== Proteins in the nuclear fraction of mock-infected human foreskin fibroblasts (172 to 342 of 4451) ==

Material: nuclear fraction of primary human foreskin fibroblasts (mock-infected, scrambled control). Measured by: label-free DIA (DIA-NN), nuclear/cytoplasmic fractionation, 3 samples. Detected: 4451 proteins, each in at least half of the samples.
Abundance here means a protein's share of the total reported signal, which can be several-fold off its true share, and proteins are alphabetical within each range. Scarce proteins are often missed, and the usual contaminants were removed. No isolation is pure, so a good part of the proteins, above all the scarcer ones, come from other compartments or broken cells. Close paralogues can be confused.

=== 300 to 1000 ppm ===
gene,protein name,known location
ACTA1,"Actin, alpha skeletal muscle",cytoplasm and cytoskeleton
ACTN1,Alpha-actinin-1,cytoplasm and cytoskeleton
AP2A1,AP-2 complex subunit alpha-1,cell membrane and membrane
AP2B1,AP-2 complex subunit beta,cell membrane and membrane
AP2M1,AP-2 complex subunit mu,cell membrane and membrane
AP2S1,AP-2 complex subunit sigma,cell membrane and membrane
ARPC1B,Actin-related protein 2/3 complex subunit 1B,cytoplasm and cytoskeleton
ARPC2,Actin-related protein 2/3 complex subunit 2,cytoplasm and cytoskeleton
ATP6AP1,V-type proton ATPase subunit S1,endoplasmic reticulum and cytoplasmic vesicle
ATP6V0D1,V-type proton ATPase subunit d 1,membrane and lysosome
ATP6V1A,V-type proton ATPase catalytic subunit A,cytoplasm and cytosol
ATP6V1B2,"V-type proton ATPase subunit B, brain isoform",apical cell membrane and melanosome
BCLAF1,Bcl-2-associated transcription factor 1,cytoplasm and nucleus
BOP1,Ribosome biogenesis protein BOP1,nucleus and nucleolus
COL1A1,Collagen alpha-1(I) chain,secreted and extracellular space
DHX33,ATP-dependent RNA helicase DHX33,nucleus and nucleolus
DPP4,Dipeptidyl peptidase 4,secreted and cell membrane
EBNA1BP2,Probable rRNA-processing protein EBP2,nucleus and nucleolus
EEF1A1,Elongation factor 1-alpha 1,cytoplasm and nucleus
EZR,Ezrin,apical cell membrane and cell projection
GNAI3,Guanine nucleotide-binding protein G(i) subunit alpha-3,cytoplasm and cell membrane
GNAS,Guanine nucleotide-binding protein G(s) subunit alpha isoforms XLas,cell membrane and apical cell membrane
GNL3,Guanine nucleotide-binding protein-like 3,nucleus and nucleolus
H1-10,Histone H1.10,nucleus and chromosome
H2AC20/H2AC18,Histone H2A type 2-C,nucleus and chromosome
HNRNPAB,Heterogeneous nuclear ribonucleoprotein A/B,nucleus and cytoplasm
HNRNPUL2,Heterogeneous nuclear ribonucleoprotein U-like protein 2,nucleus
KHDRBS1,"KH domain-containing, RNA-binding, signal transduction-associated protein 1",nucleus and cytoplasm
KPNB1,Importin subunit beta-1,cytoplasm and nucleus
KRT7,"Keratin, type II cytoskeletal 7",cytoplasm
LEMD2,LEM domain-containing protein 2,nucleus and cytoplasm
MOXD1,DBH-like monooxygenase protein 1,endoplasmic reticulum
MVP,Major vault protein,cytoplasm and nucleus
MYLK,"Myosin light chain kinase, smooth muscle",cytoplasm and cell projection
MYO1C,Unconventional myosin-Ic,cytoplasm and nucleus
NCL,Nucleolin,nucleus and nucleolus
NUMA1,Nuclear mitotic apparatus protein 1,nucleus and nucleoplasm
NUP93,Nuclear pore complex protein Nup93,nucleus and nuclear pore complex
PABPN1,Polyadenylate-binding protein 2,nucleus and cytoplasm
PCBP2,Poly(rC)-binding protein 2,nucleus and cytoplasm
PES1,Pescadillo homolog,nucleus and nucleolus
PKM,Pyruvate kinase PKM,cytoplasm and nucleus
PRPF19,Pre-mRNA-processing factor 19,nucleus and nucleoplasm
RNPS1,RNA-binding protein with serine-rich domain 1,nucleus and cytoplasm
RPL12,Large ribosomal subunit protein uL11,cytoplasm
RPL13,Large ribosomal subunit protein eL13,cytoplasm
RPL14,Large ribosomal subunit protein eL14,cytoplasm
RPL17,Large ribosomal subunit protein uL22,cytoplasm
RPL18,Large ribosomal subunit protein eL18,cytoplasm and cytosol
RPL19,Large ribosomal subunit protein eL19,cytoplasm
RPL29,Large ribosomal subunit protein eL29,cytoplasm
RPL31,Large ribosomal subunit protein eL31,cytoplasm
RPS14,Small ribosomal subunit protein uS11,cytoplasm and nucleus
RPS25,Small ribosomal subunit protein eS25,cytoplasm
RPS3A,Small ribosomal subunit protein eS1,cytoplasm and nucleus
RRS1,Ribosome biogenesis regulatory protein homolog,nucleus and nucleolus
RUVBL1,RuvB-like 1,nucleus and nucleoplasm
SAFB,Scaffold attachment factor B1,nucleus
SF3A1,Splicing factor 3A subunit 1,nucleus
SF3B6,Splicing factor 3B subunit 6,nucleus
SMARCA2,SWI/SNF-related matrix-associated actin-dependent regulator of chromatin subfamily A member 2,nucleus
SMARCB1,SWI/SNF-related matrix-associated actin-dependent regulator of chromatin subfamily B member 1,nucleus
SNRNP200,U5 small nuclear ribonucleoprotein 200 kDa helicase,nucleus
SON,Protein SON,nucleus
SRSF10,Serine/arginine-rich splicing factor 10,nucleus and cytoplasm
STOML2,"Stomatin-like protein 2, mitochondrial",cell membrane and mitochondrion
SYNE3,Nesprin-3,nucleus and rough endoplasmic reticulum
THOC2,THO complex subunit 2,nucleus and cytoplasm
THRAP3,Thyroid hormone receptor-associated protein 3,nucleus and nucleoplasm
TOR1AIP1,Torsin-1A-interacting protein 1,nucleus
TP53BP1,TP53-binding protein 1,nucleus and chromosome
TRIM28,Transcription intermediary factor 1-beta,nucleus
WDR1,WD repeat-containing protein 1,cytoplasm and cytoskeleton
YBX1,Y-box-binding protein 1,cytoplasm and nucleus

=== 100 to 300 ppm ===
gene,protein,known location
ACTN4,Alpha-actinin-4,nucleus and cytoplasm
ADRM1,Proteasomal ubiquitin receptor ADRM1,cytoplasm and nucleus
BSG,Basigin,melanosome and cell membrane
CCAR2,Cell cycle and apoptosis regulator protein 2,nucleus and cytoplasm
CDC5L,Cell division cycle 5-like protein,nucleus and cytoplasm
CKAP4,Cytoskeleton-associated protein 4,endoplasmic reticulum and cell membrane
DHX15,ATP-dependent RNA helicase DHX15,nucleus and nucleolus
DKC1,H/ACA ribonucleoprotein complex subunit DKC1,nucleus and nucleolus
EMD,Emerin,nucleus
EMG1,Ribosomal RNA small subunit methyltransferase NEP1,nucleus and nucleolus
FARP1,"FERM, ARHGEF and pleckstrin domain-containing protein 1",cell membrane and synapse
FLNA,Filamin-A,cytoplasm and cell cortex
GLB1,Beta-galactosidase,lysosome and cytoplasm
GNB1,Guanine nucleotide-binding protein G(I)/G(S)/G(T) subunit beta-1,
HEATR1,HEAT repeat-containing protein 1,nucleus and nucleolus
HK1,Hexokinase-1,mitochondrion and cytoplasm
HNRNPA3,Heterogeneous nuclear ribonucleoprotein A3,nucleus
HSP90AB1,Heat shock protein HSP 90-beta,cytoplasm and melanosome
HSPA1L,Heat shock 70 kDa protein 1-like,
HSPA5,Endoplasmic reticulum chaperone BiP,endoplasmic reticulum and melanosome
IMP3,U3 small nucleolar ribonucleoprotein protein IMP3,nucleus and nucleolus
KRT18,"Keratin, type I cytoskeletal 18",nucleus and cytoplasm
LAMTOR1,Ragulator complex protein LAMTOR1,lysosome and late endosome membrane
LAMTOR3,Ragulator complex protein LAMTOR3,late endosome membrane
LGALS3,Galectin-3,cytoplasm and nucleus
MACROH2A2,Core histone macro-H2A.2,nucleus and chromosome
MAK16,Protein MAK16 homolog,nucleus and nucleolus
MRTO4,mRNA turnover protein 4 homolog,nucleus and nucleolus
MT-CO2,Cytochrome c oxidase subunit 2,mitochondrion
MYH11,Myosin-11,melanosome
MYL3,Myosin light chain 3,
NEXN,Nexilin,cytoplasm and cytoskeleton
NGDN,Neuroguidin,nucleus and nucleolus
NRM,Nurim,nucleus
PHB1,Prohibitin 1,mitochondrion and nucleus
PHB2,Prohibitin-2,mitochondrion and cytoplasm
PLPP3,Phospholipid phosphatase 3,cell membrane and basolateral cell membrane
PNN,Pinin,nucleus and cell junction
PPL,Periplakin,cell junction and desmosome
PRPF3,U4/U6 small nuclear ribonucleoprotein Prp3,nucleus
PRPF6,Pre-mRNA-processing factor 6,nucleus and nucleoplasm
PSMA4,Proteasome subunit alpha type-4,cytoplasm and nucleus
PSMA6,Proteasome subunit alpha type-6,cytoplasm and nucleus
PSMA7,Proteasome subunit alpha type-7,cytoplasm and nucleus
PSMB2,Proteasome subunit beta type-2,cytoplasm and nucleus
PSMB6,Proteasome subunit beta type-6,cytoplasm and nucleus
PSMD11,26S proteasome non-ATPase regulatory subunit 11,nucleus and cytoplasm
PSMD14,26S proteasome non-ATPase regulatory subunit 14,
PSPC1,Paraspeckle component 1,nucleus and nucleolus
RAB33B,Ras-related protein Rab-33B,Golgi and preautophagosomal structure membrane
RAD50,DNA repair protein RAD50,nucleus and chromosome
RANGAP1,Ran GTPase-activating protein 1,cytoplasm and nucleus
RBM8A,RNA-binding protein 8A,nucleus and cytoplasm
RCC1,Regulator of chromosome condensation,nucleus and chromosome
RGPD8/RANBP2/RGPD5,RANBP2-like and GRIP domain-containing protein 8,
RMDN3,Regulator of microtubule dynamics protein 3,mitochondrion and cytoplasm
RPF2,Ribosome production factor 2 homolog,nucleus and nucleolus
RPL10A,Large ribosomal subunit protein uL1,cytoplasm
RPL23A,Large ribosomal subunit protein uL23,cytoplasm and nucleus
RPL26/RPL26L1,Large ribosomal subunit protein uL24,cytoplasm
RPL35,Large ribosomal subunit protein uL29,cytoplasm
RPL35A,Large ribosomal subunit protein eL33,cytoplasm
RPL7L1,Ribosomal protein uL30-like,
RPL8,Large ribosomal subunit protein uL2,cytoplasm
RPN1,Dolichyl-diphosphooligosaccharide--protein glycosyltransferase subunit 1,endoplasmic reticulum and melanosome
RPP38,Ribonuclease P protein subunit p38,nucleus and nucleolus
RPS11,Small ribosomal subunit protein uS17,cytoplasm and nucleus
RPS16,Small ribosomal subunit protein uS9,cytoplasm and nucleus
RPS28,Small ribosomal subunit protein eS28,cytoplasm and cytosol
RPS3,Small ribosomal subunit protein uS3,cytoplasm and nucleus
RPS4Y1/RPS4X/RPS4Y2,"Small ribosomal subunit protein eS4, Y isoform 1",
RPS5,Small ribosomal subunit protein uS7,cytoplasm and nucleus
RPS7,Small ribosomal subunit protein eS7,cytoplasm and cytoskeleton
RPS8,Small ribosomal subunit protein eS8,cytoplasm and membrane
RPS9,Small ribosomal subunit protein uS4,cytoplasm and nucleus
RPSA,Small ribosomal subunit protein uS2,cell membrane and cytoplasm
RRP12,RRP12-like protein,nucleus and nucleolus
RRP9,U3 small nucleolar RNA-interacting protein 2,nucleus and nucleolus
SAMM50,Sorting and assembly machinery component 50 homolog,mitochondrion and cytoplasm
SF3A3,Splicing factor 3A subunit 3,nucleus
SLC1A5,Neutral amino acid transporter B(0),cell membrane and melanosome
SNRNP70,U1 small nuclear ribonucleoprotein 70 kDa,nucleus and nucleoplasm
SNRPF,Small nuclear ribonucleoprotein F,cytoplasm and cytosol
SNRPGP15/SNRPG,Putative small nuclear ribonucleoprotein G-like protein 15,nucleus
SRSF1,Serine/arginine-rich splicing factor 1,cytoplasm and nucleus
SRSF9,Serine/arginine-rich splicing factor 9,nucleus
SUMO1,Small ubiquitin-related modifier 1,nucleus and cytoplasm
TEX10,Testis-expressed protein 10,nucleus and nucleoplasm
TMEM131,Transmembrane protein 131,membrane
TOMM20,Mitochondrial import receptor subunit TOM20 homolog,mitochondrion
TOP1,DNA topoisomerase 1,nucleus and nucleolus
TPM1,Tropomyosin alpha-1 chain,cytoplasm and cytoskeleton
TRA2A,Transformer-2 protein homolog alpha,nucleus
TRA2B,Transformer-2 protein homolog beta,nucleus
U2AF1,Splicing factor U2AF 35 kDa subunit,nucleus
VCP,Transitional endoplasmic reticulum ATPase,cytoplasm and cytosol
WDR18,WD repeat-containing protein 18,nucleus and nucleolus